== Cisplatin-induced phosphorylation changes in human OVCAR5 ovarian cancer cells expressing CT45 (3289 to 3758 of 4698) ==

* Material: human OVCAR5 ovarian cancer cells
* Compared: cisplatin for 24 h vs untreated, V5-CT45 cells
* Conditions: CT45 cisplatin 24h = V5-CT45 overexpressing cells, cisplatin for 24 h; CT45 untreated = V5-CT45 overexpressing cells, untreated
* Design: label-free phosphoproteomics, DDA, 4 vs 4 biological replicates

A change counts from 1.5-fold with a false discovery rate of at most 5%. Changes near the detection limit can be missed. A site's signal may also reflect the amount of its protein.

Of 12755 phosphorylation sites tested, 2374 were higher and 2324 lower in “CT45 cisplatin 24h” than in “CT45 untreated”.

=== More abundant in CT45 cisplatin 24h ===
gene name	residue	protein id	fold change	replicates agreeing
CDK12	S332	Q9NYV4	2.2x	3/3
CPD	T1368	O75976	2.2x	4/4
NMD3	S468	Q96D46	2.2x	4/4
VPS50	S498	Q96JG6	2.2x	4/4
IGF2R	S2401	P11717	2.2x	2/2
FAM83H	S870	Q6ZRV2	2.2x	4/4
MPLKIP	T120	Q8TAP9	2.2x	3/3
TNS3	S866	Q68CZ2	2.2x	4/4
SLTM	S909	Q9NWH9	2.2x	4/4
PKP2	T63	Q99959	2.1x	2/2
KIAA0754	S164	A0A0A6YYJ5	2.1x	3/3
RBM15B	S267	Q8NDT2	2.1x	4/4
SIN3A	S860	Q96ST3	2.1x	4/4
ARVCF	S335	O00192	2.1x	3/3
NCOR2	S2511 and/or S2513	Q9Y618	2.1x	4/4
SYNE2	S6361	Q8WXH0	2.1x	4/4
FOXK1	S445	P85037	2.1x	4/4
CAVIN1	S365 and/or S366	Q6NZI2	2.1x	4/4
MAPK1	T185	P28482	2.1x	4/4
KANSL1	T1003	Q7Z3B3	2.1x	4/4
SRRT	S67	Q9BXP5	2.1x	3/3
HNRNPUL2	S228	Q1KMD3	2.1x	4/4
SENP7	S443 and/or S444	Q9BQF6	2.1x	4/4
HOXA3	S259	O43365	2.1x	3/3
STIM2	S523	Q9P246	2.1x	4/4
RICTOR	S1385 and/or S1388	Q6R327	2.1x	4/4
MEPCE	T213	Q7L2J0	2.1x	4/4
L1CAM	S1190	P32004	2.1x	3/3
TOP2A	S1354	P11388	2.1x	4/4
CHAMP1	S204	Q96JM3	2.1x	4/4
SPTBN1	T2155	Q01082	2.1x	3/3
SPTBN1	T2159	Q01082	2.1x	3/3
SLC38A1	S25 and/or S28	Q9H2H9	2.1x	4/4
STIM1	S660	Q13586	2.1x	4/4
FAM193A	S393	P78312	2.1x	4/4
PCNP	S53	Q8WW12	2.1x	4/4
BRF1	S436	Q92994	2.1x	3/3
SCAF4	S656	O95104	2.1x	4/4
NHSL3	T531	Q9P206	2.1x	4/4
PPAN	S240	Q9NQ55	2.1x	4/4
WNK1	S2032	Q9H4A3	2.1x	4/4
MED26	S314	O95402	2.1x	3/3
SUV39H2	S381	Q9H5I1	2.1x	4/4
SLC35A5	S419	Q9BS91	2.1x	3/3
PPP1R12A	S507	O14974	2.1x	4/4
DUSP4	T359	Q13115	2.1x	3/3
CHAMP1	S382	Q96JM3	2.1x	4/4
HDGF	T200	P51858	2.1x	3/3
EPB41L1	T475	Q9H4G0	2.1x	4/4
EPB41L1	S75	Q9H4G0	2.1x	4/4
STAU2	S492	Q9NUL3	2.1x	4/4
PHF12	S131	Q96QT6	2.1x	4/4
PPFIBP1	S37	Q86W92	2.1x	3/3
PDCD4	S76	Q53EL6	2.1x	4/4
EML4	S146	Q9HC35	2.1x	4/4
LARP4B	T732	Q92615	2.1x	4/4
CDK1	Y15	P06493	2.1x	4/4
SF3B2	S309	Q13435	2.1x	4/4
DEF6	S597	Q9H4E7	2.1x	3/3
ARL6IP6	T19	Q8N6S5	2.1x	4/4
ZDHHC20	S318	Q5W0Z9	2.1x	4/4
TICRR	S1167	Q7Z2Z1	2.1x	4/4
LARP1	S861	Q6PKG0	2.1x	4/4
RAI14	S317	Q9P0K7	2.1x	4/4
BCL9	S107	O00512	2.1x	4/4
SRRM2	S2449	Q9UQ35	2.1x	4/4
EHBP1	S432	Q8NDI1	2.1x	4/4
PLXNA1	S1632	Q9UIW2	2.1x	4/4
CTPS1	S571	P17812	2.1x	4/4
FOSL2	S320	P15408	2.1x	4/4
RBL1	S1041	P28749	2.1x	3/3
RBM12B	S638	Q8IXT5	2.1x	4/4
RAI1	S1108	Q7Z5J4	2.1x	4/4
TGFBR2	S548 and/or S551	P37173	2.1x	4/4
BCL9L	S25	Q86UU0	2.1x	4/4
CEP350	S1256	Q5VT06	2.1x	3/3
PHIP	S1281 and/or S1283	Q8WWQ0	2.1x	4/4
BCLAF3	S80	A2AJT9	2.1x	3/3
FAM117A	S29	Q9C073	2.1x	4/4
TMEM45B	S270	Q96B21	2.1x	4/4
LIG1	S47	P18858	2.1x	3/3
CDK1	T14	P06493	2.1x	4/4
PHF14	T287	O94880	2.1x	4/4
IWS1	S250	Q96ST2	2.1x	4/4
SRCAP	S2787	Q6ZRS2	2.1x	4/4
TNKS1BP1	S1476	Q9C0C2	2.1x	4/4
RIPOR1	S349	Q6ZS17	2.1x	4/4
ZCCHC8	S598	Q6NZY4	2.1x	4/4
TOP2B	S1526	Q02880	2.1x	4/4
LARP7	T338	Q4G0J3	2.1x	4/4
MIER1	S369	Q8N108	2.1x	4/4
TXNRD3	S4	Q86VQ6	2.1x	4/4
SCRIB	S1604	Q14160	2.1x	4/4
LSM14A	S178	Q8ND56	2.1x	4/4
PNKP	S114	Q96T60	2.1x	4/4
EIF4B	S504	P23588	2.1x	4/4
RBM39	S337	Q14498	2.1x	4/4
RBM39	S334	Q14498	2.1x	4/4
CNKSR1	S314	Q969H4	2x	4/4
CDCA7L	S105 and/or S108	Q96GN5	2x	4/4
SRRM1	S562	Q8IYB3	2x	4/4
CCNT2	S601	O60583	2x	4/4
OGFR	S378	Q9NZT2	2x	4/4
HELB	S1048	Q8NG08	2x	4/4
RNF113A	S84 and/or S85	O15541	2x	4/4
SNX17	S440	Q15036	2x	4/4
SNX17	S437	Q15036	2x	4/4
ARHGEF11	T672	O15085	2x	4/4
ATP2B1	S1178	P20020	2x	4/4
OSTM1	T324	Q86WC4	2x	4/4
TOP2B	S1596	Q02880	2x	4/4
FOXO3	S280	O43524	2x	4/4
HIRIP3	S227	Q9BW71	2x	4/4
CDS2	T31	O95674	2x	4/4
MAPK1	Y187	P28482	2x	4/4
EPB41L1	S430	Q9H4G0	2x	4/4
ETV3	S245 and/or S250	P41162	2x	4/4
PEAK1	S568	Q9H792	2x	4/4
WASHC2C	T331	Q9Y4E1	2x	4/4
MGA	S607	Q8IWI9	2x	4/4
MKNK1	S226	Q9BUB5	2x	4/4
CHAMP1	S632	Q96JM3	2x	4/4
ZC3H4	S1104	Q9UPT8	2x	4/4
SVIL	S1225	O95425	2x	4/4
RYBP	S127	Q8N488	2x	4/4
MDFI	S138	Q99750	2x	4/4
NDE1	S211	Q9NXR1	2x	4/4
ADRM1	S211	Q16186	2x	4/4
MICAL3	S1337	Q7RTP6	2x	3/3
MON1B	S61	Q7L1V2	2x	4/4
EPS8L2	S2	Q9H6S3	2x	4/4
THAP7	S202	Q9BT49	2x	3/3
EPB41L1	S672	Q9H4G0	2x	4/4
TJP2	S986	Q9UDY2	2x	4/4
CEP170	S1165	Q5SW79	2x	4/4
NUP188	S1717	Q5SRE5	2x	4/4
CMTR1	S51	Q8N1G2	2x	4/4
PABIR2	S115 and/or S119	Q7Z309	2x	4/4
BCAR2	T787	Q05GC8	2x	4/4
SVIL	S238	O95425	2x	4/4
LASP1	T104	Q14847	2x	3/3
ABCF1	T108	Q8NE71	2x	4/4
SMARCA4	S695	P51532	2x	4/4
KIAA0586	S654 and/or S656	Q9BVV6	2x	3/3
MKI67	S1864	P46013	2x	4/4
PPP2R5E	S32	Q16537	2x	4/4
FAM117B	S412	Q6P1L5	2x	4/4
RAB34	S244	Q9BZG1	2x	4/4
GTF3C1	S1068	Q12789	2x	4/4
LIN54	S310 and/or S314	Q6MZP7	2x	4/4
PSEN2	S22 and/or S25	P49810	2x	4/4
GMIP	S437	Q9P107	2x	4/4
TRPS1	S1041	Q9UHF7	2x	4/4
SPRY3	S277	O43610	2x	4/4
NCOR2	S2046	Q9Y618	2x	4/4
GLYR1	S132	Q49A26	2x	4/4
FGFR3	S444 and/or S445	P22607	2x	4/4
ARHGEF11	S663	O15085	2x	4/4
TOP2A	S1391	P11388	2x	4/4
PDLIM2	S123	Q96JY6	2x	2/2
LARP1B	S340 and/or S343	Q659C4	2x	4/4
CLASP1	S1196	Q7Z460	2x	4/4
PTPRM	S821	P28827	2x	4/4
CDK13	S528	Q14004	2x	3/3
RETREG3	S320	Q86VR2	2x	4/4
AFTPH	S382	Q6ULP2	2x	4/4
ASXL2	S146	Q76L83	2x	4/4
TMF1	S77	P82094	2x	3/3
JPH1	S165	Q9HDC5	2x	4/4
RFX7	S418	Q2KHR2	2x	3/3
ANP32A	S29	P39687	2x	4/4
EIF4B	S425	P23588	2x	4/4
BUD13	S354	Q9BRD0	2x	4/4
PLEKHA7	S903	Q6IQ23	2x	4/4
LARP7	S337	Q4G0J3	2x	4/4
GTF2F1	S442	P35269	2x	4/4
GIT1	S596	Q9Y2X7	2x	4/4
PRP4K	S93	Q13523	2x	4/4
RAPGEF6	S1241	Q8TEU7	2x	4/4
MKI67	T2328	P46013	2x	3/3
PLEKHA4	S552	Q9H4M7	2x	4/4
CNKSR1	T289	Q969H4	2x	4/4
POC5	S109	Q8NA72	2x	3/3
POC5	S105	Q8NA72	2x	3/3
PKP2	S151	Q99959	2x	4/4
TBC1D4	S595	O60343	2x	3/3
HEXIM2	S29	Q96MH2	2x	4/4
SPICE1	S317	Q8N0Z3	2x	4/4
NUP214	S430	P35658	2x	4/4
SRRM2	S1233	Q9UQ35	2x	4/4
RBM15	S292	Q96T37	2x	4/4
PCIF1	T150	Q9H4Z3	2x	4/4
SPATA33	S94	Q96N06	2x	4/4
MAP7D1	S368	Q3KQU3	2x	3/3
RB1	T252	P06400	2x	4/4
DCDC2	S270	Q9UHG0	2x	4/4
MED1	S795	Q15648	2x	4/4
SRRM1	S429	Q8IYB3	2x	3/3
AHDC1	T1511	Q5TGY3	2x	4/4
ZDHHC18	S10	Q9NUE0	2x	4/4
LMNA	S407	P02545	2x	4/4
EPB41L1	S441	Q9H4G0	2x	4/4
BIVM-ERCC5	S808	R4GMW8	2x	4/4
MDC1	S1399	Q14676	2x	4/4
SUV39H2	S384	Q9H5I1	2x	4/4
HIRIP3	S291	Q9BW71	2x	4/4
FOXK2	S373	Q01167	2x	4/4
PPAN	S238	Q9NQ55	2x	4/4
GLCCI1	S108	Q86VQ1	2x	4/4
HIRIP3	S289	Q9BW71	2x	4/4
MAP7D1	S88	Q3KQU3	2x	3/3
RIF1	T1980	Q5UIP0	2x	3/3
EXPH5	S341	Q8NEV8	2x	4/4
TMF1	S340	P82094	1.9x	4/4
CDK12	S334	Q9NYV4	1.9x	4/4
LIMCH1	S201	Q9UPQ0	1.9x	4/4
SLC19A1	S499	P41440	1.9x	4/4
MED14	S1142	O60244	1.9x	4/4
EPS15	S467	P42566	1.9x	4/4
RPS6KC1	S661	Q96S38	1.9x	4/4
ARFGEF2	S1514	Q9Y6D5	1.9x	4/4
YTHDF1	S350	Q9BYJ9	1.9x	4/4
ASF1A	S175	Q9Y294	1.9x	4/4
ANP32A	S27	P39687	1.9x	4/4
MYNN	S531	Q9NPC7	1.9x	4/4
PRRC2C	T2682	Q9Y520	1.9x	4/4
MYC	S296	P01106	1.9x	4/4
TRIM24	S654	O15164	1.9x	3/3
PAK2	S2	Q13177	1.9x	4/4
GOLM2	S374	Q6P4E1	1.9x	4/4
TESK1	S437 and/or S441	Q15569	1.9x	4/4
CABIN1	S1442	Q9Y6J0	1.9x	4/4
MYRF	S148	Q9Y2G1	1.9x	4/4
CENPA	S19	P49450	1.9x	3/3
ITPRID2	S1161	P28290	1.9x	4/4

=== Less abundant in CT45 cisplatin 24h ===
gene	site	protein id	fold change	replicates agreeing
BAZ1B	S947	Q9UIG0	2x	4/4
RHPN2	S654	Q8IUC4	2x	4/4
EIF4G3	S495	O43432	2x	4/4
DMAP1	S41	Q9NPF5	2x	4/4
ITPRID2	S767	P28290	2x	3/3
LRBA	S1231	P50851	2x	3/3
SAP130	T441	Q9H0E3	2x	3/3
FERMT1	S179	Q9BQL6	2x	4/4
PPID	S5	Q08752	2x	2/2
NF1	S2495	P21359	2x	3/3
NOL4L	S295	Q96MY1	2x	4/4
EIF2S2	S2	P20042	2x	4/4
NOLC1	S643	Q14978	2x	4/4
AHDC1	S896	Q5TGY3	2x	4/4
FAM110C	S202	Q1W6H9	2x	4/4
BCL2L12	S189	Q9HB09	2x	4/4
STIM2	S680	Q9P246	2x	3/3
F3	S290	P13726	2x	4/4
RRP1B	S513	Q14684	2x	4/4
GFPT2	S244	O94808	2x	4/4
ARHGAP35	S1179	Q9NRY4	2x	4/4
PNN	S66	Q9H307	2x	4/4
RB1	T625	P06400	2x	4/4
CEP350	S695	Q5VT06	2x	4/4
FAM83H	S523	Q6ZRV2	2x	3/3
SARG	S532	Q9BW04	2x	4/4
NAA10	S182	P41227	2x	4/4
ARHGAP12	S103	Q8IWW6	2x	4/4
RNF213	S226	Q63HN8	2x	3/3
ZFYVE26	S297	Q68DK2	2x	2/2
BEND3	S164	Q5T5X7	2x	4/4
SIPA1L1	S1270	O43166	2x	4/4
ASCC2	S713	Q9H1I8	2x	4/4
F2R	S413	P25116	2x	2/2
PIEZO1	S1391	Q92508	2x	4/4
TOP2A	S4	P11388	2x	4/4
PCDH7	S966	O60245	2x	3/3
CALU	S44	O43852	2x	4/4
YRDC	S60	Q86U90	2x	4/4
ZNF800	S462	Q2TB10	2x	3/3
ZNF512B	S409	Q96KM6	2x	3/3
FBRS	S281	Q9HAH7	2x	4/4
FAM219A	S102	Q8IW50	2x	3/3
UIMC1	S463	Q96RL1	2x	4/4
HDLBP	S31	Q00341	2x	4/4
LMO7	S704	Q8WWI1	2x	4/4
ARHGEF7	S518	Q14155	2x	4/4
ZC2HC1A	S223	Q96GY0	2x	4/4
CCM2	S287	Q9BSQ5	2x	3/3
PPP2R3A	S562	Q06190	2x	4/4
SRRM1	S478	Q8IYB3	2x	4/4
RNF113A	S253	O15541	2x	4/4
ATP1A1	S16	P05023	2x	4/4
MISP	S543	Q8IVT2	2x	4/4
ZNF768	S83	Q9H5H4	2x	4/4
CDCA8	S219	Q53HL2	2x	3/3
RAD9A	S328	Q99638	2x	3/3
EIF2S2	S67	P20042	2x	4/4
LASP1	S194	Q14847	2x	2/2
NUP88	S35	Q99567	2x	4/4
ADD1	S12	P35611	2x	4/4
TERF2	S365	Q15554	2x	4/4
EIF5B	S1168	O60841	2x	3/3
USP22	S237	Q9UPT9	2x	3/3
NPHP3	S1308	Q7Z494	2x	4/4
TUT4	S209	Q5TAX3	2x	4/4
PLEC	S1435	Q15149	2x	4/4
PPP4R1	S338	Q8TF05	2x	3/3
ZBTB11	S1050	O95625	2x	2/2
DMAP1	T445	Q9NPF5	2x	2/2
KMT2A	S936	Q03164	2x	4/4
AHNAK	S5519	Q09666	2x	3/3
PAGR1	S237	Q9BTK6	2x	4/4
ADAM17	S791	P78536	2x	4/4
MDC1	S544	Q14676	2x	4/4
CCNL1	S352	Q9UK58	2x	4/4
DDX46	S804	Q7L014	2x	4/4
MRPL48	T4	Q96GC5	2x	4/4
COIL	T122	P38432	2x	4/4
TBC1D4	S318	O60343	2x	4/4
PAXBP1	S295	Q9Y5B6	2x	4/4
DDX3X	S74	O00571	2x	4/4
ZC3H14	S620	Q6PJT7	2x	4/4
ZNF687	S253	Q8N1G0	2x	4/4
WWC1	S947	Q8IX03	2x	3/3
RALY	S135	Q9UKM9	2x	4/4
COBLL1	S366	Q53SF7	2x	3/3
MAL2	S2	Q969L2	2x	4/4
RNF113A	S6	O15541	2x	4/4
TMOD3	S25	Q9NYL9	2x	4/4
CCDC86	S160	Q9H6F5	2x	4/4
PTPN12	S673	Q05209	2x	4/4
ILRUN	S272	Q9H6K1	2x	4/4
CEP192	S76	Q8TEP8	2x	4/4
GALNT5	T159	Q7Z7M9	2x	2/2
FUNDC1	S13	Q8IVP5	2x	3/3
SLC20A1	S335	Q8WUM9	2x	2/2
TOP2A	S1525	P11388	2x	4/4
SLU7	S215	O95391	2x	4/4
CNNM3	S700	Q8NE01	2x	4/4
MARCKSL1	T85	P49006	2x	4/4
EPB41L1	S639	Q9H4G0	2x	3/3
CGGBP1	S164	Q9UFW8	2x	4/4
ADNP	S921	Q9H2P0	2x	4/4
EXPH5	S706	Q8NEV8	2x	4/4
PUM2	S182	Q8TB72	2x	4/4
TBC1D5	S730	Q92609	2x	4/4
HRH1	S233	P35367	1.9x	4/4
NUP35	S73	Q8NFH5	1.9x	4/4
TTLL12	S16	Q14166	1.9x	4/4
SRRM2	T983	Q9UQ35	1.9x	4/4
EIF4B	S445	P23588	1.9x	4/4
DDX3X	S71	O00571	1.9x	4/4
FLII	S856	Q13045	1.9x	3/3
PCYT1A/PCYT1B	S233	P49585	1.9x	4/4
FKBP15	S311	Q5T1M5	1.9x	4/4
EMC4	S36	Q5J8M3	1.9x	2/2
NUDC	T145	Q9Y266	1.9x	4/4
VIM	S339	P08670	1.9x	4/4
DDX21	S71	Q9NR30	1.9x	4/4
EHBP1L1	S310	Q8N3D4	1.9x	4/4
PRKCD	S506	Q05655	1.9x	4/4
HECTD4	T2080	Q9Y4D8	1.9x	3/3
MLF2	S238	Q15773	1.9x	4/4
CIRBP	S159	Q14011	1.9x	3/3
KIAA1671	S1800	Q9BY89	1.9x	4/4
DYNC1LI1	S207	Q9Y6G9	1.9x	4/4
STRN4	S342	Q9NRL3	1.9x	2/2
KRI1	S171	Q8N9T8	1.9x	4/4
CHAF1B	S410	Q13112	1.9x	4/4
ARMC1	S246	Q9NVT9	1.9x	3/3
LRRFIP1	S714	Q32MZ4	1.9x	4/4
RNF126	S5	Q9BV68	1.9x	3/3
ABCF1	S109	Q8NE71	1.9x	4/4
MAP7D1	S834	Q3KQU3	1.9x	2/2
RPS6KA3	S415	P51812	1.9x	3/3
TASOR	S1551	Q9UK61	1.9x	4/4
PARD6B	S11	Q9BYG5	1.9x	4/4
RPRD1A	S156	Q96P16	1.9x	4/4
INPP5F	S942	Q9Y2H2	1.9x	4/4
CCDC102A	S12	Q96A19	1.9x	3/3
MYCBP2	S2920	O75592	1.9x	3/3
SCEL	S91	O95171	1.9x	4/4
HNRNPUL1	S512	Q9BUJ2	1.9x	4/4
LIN52	S53	Q52LA3	1.9x	2/2
TASOR	S694	Q9UK61	1.9x	4/4
GPATCH8	S1081	Q9UKJ3	1.9x	4/4
MARK2	S456	Q7KZI7	1.9x	4/4
MBOAT7	S459	Q96N66	1.9x	3/3
ACTB/ACTG1/ACTA1/…	S239	P60709	1.9x	4/4
MAP4	S696	P27816	1.9x	4/4
RANGAP1	S428	P46060	1.9x	4/4
EIF4A3	S12	P38919	1.9x	4/4
RNF214	S154	Q8ND24	1.9x	4/4
MDC1	S495	Q14676	1.9x	4/4
SRFBP1	S367	Q8NEF9	1.9x	3/3
ZNF106	S1302	Q9H2Y7	1.9x	3/3
PSMD4	S256	P55036	1.9x	4/4
PTK2	S910	Q05397	1.9x	3/3
TRIP12	S1016	Q14669	1.9x	4/4
ABL2	S631	P42684	1.9x	4/4
ZNF652	S204	Q9Y2D9	1.9x	3/3
GCC1	S620	Q96CN9	1.9x	3/3
NSFL1C	S114	Q9UNZ2	1.9x	4/4
FTSJ3	S688	Q8IY81	1.9x	4/4
CCDC120	S615	Q96HB5	1.9x	3/3
RECQL5	S727	O94762	1.9x	4/4
ARHGAP21	S1742	Q5T5U3	1.9x	3/3
MARCKSL1	S22	P49006	1.9x	4/4
SCEL	S312	O95171	1.9x	4/4
PTPN13	S969	Q12923	1.9x	4/4
SRP72	S616	O76094	1.9x	3/3
PROSER1	S613	Q86XN7	1.9x	2/2
PKP2	S251	Q99959	1.9x	4/4
MKI67	S827	P46013	1.9x	3/3
EDC4	S723	Q6P2E9	1.9x	4/4
CRTC2	S613	Q53ET0	1.9x	4/4
PPP1R10	S382	Q96QC0	1.9x	4/4
ATAD2B	S81	Q9ULI0	1.9x	4/4
DENND4C	S1099	Q5VZ89	1.9x	4/4
DMXL2	S1151	Q8TDJ6	1.9x	4/4
DYRK1A	Y321	Q13627	1.9x	4/4
EML4	S200 and/or T201	Q9HC35	1.9x	4/4
MSH6	S137	P52701	1.9x	4/4
NOLC1	S698	Q14978	1.9x	4/4
SLC46A1	S458	Q96NT5	1.9x	3/3
DTX3L	S202	Q8TDB6	1.9x	4/4
NSMCE2	S7	Q96MF7	1.9x	4/4
SIPA1L3	S172	O60292	1.9x	4/4
KGD4	S61	P82909	1.9x	2/2
BET1L	S9	Q9NYM9	1.9x	4/4
HCFC1	S6	P51610	1.9x	4/4
DDX55	S594	Q8NHQ9	1.9x	4/4
PARD3	S383	Q8TEW0	1.9x	4/4
PRPF40B	S764	Q6NWY9	1.9x	4/4
DDX3X	S594	O00571	1.9x	3/3
CTDP1	S872	Q9Y5B0	1.9x	4/4
RPP38	S235	P78345	1.9x	3/3
NCOR1	S2120	O75376	1.9x	4/4
MTX3	S311	Q5HYI7	1.9x	4/4
ATN1	S645	P54259	1.9x	4/4
RNF214	S15	Q8ND24	1.9x	4/4
HMGXB4	S497	Q9UGU5	1.9x	4/4
PRKAR2A	S58	P13861	1.9x	4/4
SNRK	S390	Q9NRH2	1.9x	2/2
NOL8	S365	Q76FK4	1.9x	4/4
U2SURP	S485	O15042	1.9x	3/3
TJP2	S130	Q9UDY2	1.9x	4/4
CHAMP1	S145	Q96JM3	1.9x	4/4
SVIL	S707	O95425	1.9x	4/4
CCNK	S340	O75909	1.9x	4/4
ZFP36L1	S92	Q07352	1.9x	4/4
CDK13	T871	Q14004	1.9x	4/4
NHERF1	S2	O14745	1.9x	3/3
INCENP	S263	Q9NQS7	1.9x	4/4
SIPA1L3	S1364	O60292	1.9x	4/4
TMEM185B	S333	Q9H7F4	1.9x	4/4
BRD1	S18	O95696	1.9x	4/4
NOTCH2	S2070	Q04721	1.9x	4/4
NR2C2	S19	P49116	1.9x	4/4
ARFGAP1	S343	Q8N6T3	1.9x	3/3
RREB1	S161	Q92766	1.9x	4/4
LIMA1	S490	Q9UHB6	1.9x	4/4
TNS3	S1293	Q68CZ2	1.9x	2/2
MAP2K2	T394	P36507	1.9x	4/4
PROSER2	S31	Q86WR7	1.9x	4/4
DENND4C	S1046	Q5VZ89	1.9x	4/4
ARFGAP1	T189	Q8N6T3	1.9x	4/4
PARG	S286	Q86W56	1.9x	4/4
FERMT2	S339	Q96AC1	1.9x	4/4
TBC1D4	S570	O60343	1.9x	4/4
MINK1	S601	Q8N4C8	1.9x	4/4
LSR	S326	Q86X29	1.9x	3/3
SCAF1	S965	Q9H7N4	1.9x	2/2
ICE1	S1249	Q9Y2F5	1.9x	3/3